**Nr2c2 Nuclear receptor subfamily 2 group C member 2 in Mus musculus**

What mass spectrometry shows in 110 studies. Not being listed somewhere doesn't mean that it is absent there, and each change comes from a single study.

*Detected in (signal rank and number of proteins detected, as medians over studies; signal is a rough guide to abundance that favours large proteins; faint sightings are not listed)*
astrocytes | #1200 of 6200 (1 study)
orthotopic ovarian tumor | #640 of 930 (1 study)
naive CD4+ T cells | #1600 of 4200 (2 studies, 1300 to 1900)
naive CD8+ T cells | #1900 of 4700 (2 studies, 1900 to 2000)
spleen B cells | #2300 of 5900 (2 studies, 2200 to 2300)
B cells | #2600 of 6800 (2 studies, 2000 to 3200)
CD4+ T cells | #2800 of 7200 (4 studies, 2300 to 3400)
inhibitory forebrain neurons | #2000 of 3800 (1 study)
forebrain excitatory neurons | #2300 of 4700 (1 study)
microglia | #2900 of 7000 (5 studies, 780 to 3700)
kidney glomerulus | #3200 of 8800 (1 study)
sciatic nerve | #3000 of 6700 (2 studies, 2000 to 4000)
glomeruli | #3800 of 9700 (1 study)
hepatoma cells | #3600 of 8600 (1 study)
activated CD4+ T cells | #2700 of 4600 (2 studies, 2300 to 3100)
natural killer cells | #2700 of 4600 (1 study)
lung tumor | #2700 of 4400 (1 study)
spinal cord stem cell cultures | #2900 of 4900 (1 study)
bone marrow pro/pre-B cells | #2600 of 4200 (1 study)
activated B cells | #3700 of 7800 (2 studies, 3600 to 3800)
lymph node T cells | #3500 of 7000 (1 study)
embryo head | #3600 of 7400 (1 study)
IMG microglial cells | #3800 of 7700 (2 studies, 2800 to 4700)
ovary | #3800 of 7900 (1 study)
bone marrow inflammatory monocytes | #3500 of 6700 (1 study)
cortex | #3500 of 6700 (1 study)
colon | #3800 of 7500 (1 study)
intestinal epithelial cells | #3700 of 7300 (1 study)
subcutaneous adipose tissue | #4100 of 8700 (1 study)
cardiac outflow tract | #3500 of 6200 (1 study)
bone marrow neutrophils | #2900 of 4200 (1 study)
colon epithelium (Mus musculus with Citrobacter rodentium) | #3600 of 6300 (1 study)
T cells | #3800 of 6800 (2 studies, 2800 to 4800)
dorsal root ganglion | #4300 of 8800 (2 studies, 2700 to 5900)
cortical neurons | #3700 of 6200 (4 studies, 2600 to 4500)
visceral adipose tissue | #4400 of 8700 (1 study)
cerebellum | #3800 of 6700 (4 studies, 3600 to 4400)
thymus | #4200 of 7900 (2 studies, 3800 to 4600)
marginal zone B cells | #3300 of 4900 (1 study)
splenic marginal zone B cells | #3300 of 4900 (1 study)
Th2 cells | #4100 of 7200 (2 studies, 3600 to 4500)
cortical neurons (Mus musculus with West Nile virus) | #3400 of 4800 (1 study)
brain | #4700 of 9400 (3 studies, 4500 to 4900)
B16-F10 cells | #4200 of 7400 (1 study)
ML-1 cells | #4200 of 7000 (1 study)
glomerulus | #4300 of 7200 (2 studies, 3800 to 4700)
Hepa 1-6 cells | #4400 of 7800 (1 study)
adipose tissue | #4100 of 6500 (1 study)
cancer-associated fibroblasts | #3800 of 5500 (1 study)
retina | #4000 of 5900 (4 studies, 2500 to 5300)
blood progenitor cells | #4700 of 8300 (1 study)
CD8+ T cells | #4300 of 6800 (7 studies, 1400 to 5000)
brown adipose tissue | #4700 of 7900 (1 study)
spleen | #4600 of 7500 (3 studies, 3800 to 5300)
MIN6 cells | #4900 of 8300 (1 study)
embryonic fibroblasts | #4800 of 7700 (3 studies, 4400 to 5700)
striatum | #5300 of 8800 (1 study)
forebrain | #4900 of 7600 (1 study)
spinal cord macrophages | #5300 of 8400 (1 study)
cerebral cortex | #4900 of 7000 (1 study)
lung | #5600 of 9100 (3 studies, 4000 to 6300)
bone marrow-derived macrophages | #5200 of 8000 (2 studies, 4800 to 5600)
colon epithelial cells | #5200 of 7700 (1 study)
hippocampus | #5300 of 7700 (3 studies, 3800 to 5700)
pancreas | #5500 of 7900 (1 study)
kidney | #6000 of 9400 (2 studies, 4900 to 7200)

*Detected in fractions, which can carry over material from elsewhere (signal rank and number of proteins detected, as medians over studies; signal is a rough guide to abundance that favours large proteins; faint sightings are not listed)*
bone marrow, cytoplasm | #1400 of 8000 (1 study)

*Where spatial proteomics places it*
nucleus, including nuclear pore complex | cortical neurons

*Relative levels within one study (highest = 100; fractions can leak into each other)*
microglia 100, BV-2 cells 5, cultured microglia 4
sciatic nerve 100, dorsal root ganglion 47, dorsal spinal cord 38
fractions of neural stem cells: nucleus 100, whole 28, cytosol 11

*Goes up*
rapamycin vs no rapamycin, both with anti-IgM + anti-CD40 + IL-4 [primary B cells from mouse lymph nodes, activated in culture]: 2.1-fold (n=3)
MYCi361 vs untreated, both activated [primary B cells from mouse lymph nodes]: 1.9-fold (n=3)
Ant2 knockout vs wild type [CD8 T cells from spleen of mice]: quantified only in Ant2 knockout (n=5)
zygotene vs leptotene spermatocytes [sorted male germ cells from mouse testis]: 2.6-fold (n=3)

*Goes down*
LPS + IL-4 stimulation vs naive [primary B cells from mouse lymph nodes, activated in culture]: 4.3-fold (n=3)
activated vs naive [primary B cells from mouse lymph nodes]: 4.6-fold (n=3)
anti-CD40 + IL-4 (40 h) vs naive [B cells purified from lymph nodes of adult C57BL/6 mice]: 2.4-fold (n=3)
anti-IgM (40 h) vs naive [B cells purified from lymph nodes of adult C57BL/6 mice]: 2.6-fold (n=3)
anti-IgM + anti-CD40 (40 h) vs naive [B cells purified from lymph nodes of adult C57BL/6 mice]: 2.9-fold (n=3)
anti-IgM + anti-CD40 + IL-4 (40 h) vs naive [B cells purified from lymph nodes of adult C57BL/6 mice]: 3.5-fold (n=3)
anti-IgM + IL-4 (40 h) vs naive [B cells purified from lymph nodes of adult C57BL/6 mice]: 3.4-fold (n=3)
Compound 27 Elovl1 inhibitor (7 days) vs vehicle [membrane fraction of bone marrow cells from INR leukemic mice co-cultured with bone marrow endothelial cells]: 1.8-fold (n=3)
leukemia with heterozygous mutant IL7R vs control pro/pre-B cells [sorted CD45-intermediate B220-intermediate IgM-negative pro- and pre-B cell precursors from bone marrow of mice]: 1.6-fold (n=3)
leukemia with homozygous mutant IL7R vs control pro/pre-B cells [sorted CD45-intermediate B220-intermediate IgM-negative pro- and pre-B cell precursors from bone marrow of mice]: 1.7-fold (n=3)
CD3/CD28 activation for 24 h vs non-stimulated, empty vector [primary CD4+ T cells from mice transduced with an empty vector]: 2-fold (n=4)
CD3/CD28 activation for 48 h vs non-stimulated, empty vector [primary CD4+ T cells from mice transduced with an empty vector]: 2.2-fold (n=4)
CD3/CD28 stimulation for 48 h vs not stimulated, Foxk1 knockout [CD8+ T cells from wild-type mice]: 2.4-fold (n=4)
4 weeks vs 1 week of age [kidney of C57BL/6J mice]: 1.6-fold (n=10)
CGI-58 ASO vs control ASO, both on CDAHFD [liver of mice fed a choline-deficient, L-amino acid-defined, high-fat diet]: 1.6-fold (n=6)
heat stress vs control [mouse RAW264.7 macrophage cells]: 1.6-fold (n=3)

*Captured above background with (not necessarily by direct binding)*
HA-IKZF1 wild-type pull-down vs control cells pull-down [anti-HA pull-downs from mouse B3 pre-B cells]: 18-fold (n=3)
BirA*-LSD1 pull-down vs BirA*-NLS, before retinoic acid [streptavidin pull-downs from mouse embryonic stem cells stably expressing BirA* fusion proteins]: 4.4-fold (n=4)
BirA*-LSD1 pull-down vs BirA*-NLS, retinoic acid for 66 h [streptavidin pull-downs from mouse embryonic stem cells stably expressing BirA* fusion proteins]: 3.3-fold (n=4)
double-stranded ISD vs single-stranded ISD DNA [nucleic acid affinity pull-downs from lysates of mouse RAW 264.7 macrophages]: quantified only in dsISD DNA (n=4)

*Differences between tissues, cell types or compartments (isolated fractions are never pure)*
nucleus vs whole cell input [mouse neural stem cells]: 3.5-fold higher (n=4)
nucleus vs cytosol [mouse neural stem cells]: 9-fold higher (n=4)
outer nuclear layer vs photoreceptor segments, in control mice [Mus musculus]: 2.1-fold higher (n=6)

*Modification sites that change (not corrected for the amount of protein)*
S19 phosphorylation (P49117): ruxolitinib and EPO vs EPO alone, wild-type JAK2 [mouse Ba/F3 pro-B cells expressing JAK2]: 1.9-fold higher (n=4)
S19 phosphorylation (P49117): 72 h of epiblast-like cell induction vs untreated [mouse embryonic stem cells (E14TG2a) differentiated towards epiblast-like cells]: quantified only in 0 min (n=4)
S19 phosphorylation (P49116): 4OHT induction of cRAF-ErT2 (2 h) vs non-induced, both with DMSO [Erk1-knockout, Erk2-null mouse embryonic stem cells expressing analogue-sensitive Erk2 Q103A and inducible cRAF-ErT2]: 1.3-fold lower (n=3)
S19 phosphorylation (P49117): day 3 vs day 1 after plating, Erk1 R84S [mouse NIH3T3 cell clones stably expressing human Erk1]: 2.4-fold lower (n=3)
S219 phosphorylation (P49117): insulin stimulation vs no insulin, both untreated [3T3-L1 adipocytes differentiated in culture from fibroblasts]: 2.6-fold higher (n=4)
S219 phosphorylation (P49117): insulin (100 nM, 10 min) vs no insulin, in control cells [mouse 3T3-L1 adipocytes differentiated in culture]: 2-fold higher (n=6)
S219 phosphorylation (P49117): insulin (100 nM, 10 min) vs no insulin, in dexamethasone-treated cells [mouse 3T3-L1 adipocytes differentiated in culture]: 2-fold higher (n=4)
S219 phosphorylation (P49117): insulin (100 nM, 10 min) vs no insulin, in MPQ-treated cells [mouse 3T3-L1 adipocytes differentiated in culture]: 2.1-fold higher (n=4)
S219 phosphorylation (P49117): chronic insulin vs untreated, both insulin-stimulated [mouse 3T3-L1 adipocytes differentiated in culture]: 2.4-fold lower (n=4)
S68 phosphorylation (P49117): HBSS starvation (1 h) vs fed DMEM, in ULK1-re-expressing cells [ULK1/ULK2 double knockout mouse embryonic fibroblasts]: 1.6-fold lower (n=5)
T352 phosphorylation (P49117): dexamethasone vs untreated, both insulin-stimulated [mouse 3T3-L1 adipocytes differentiated in culture]: 1.7-fold higher (n=4)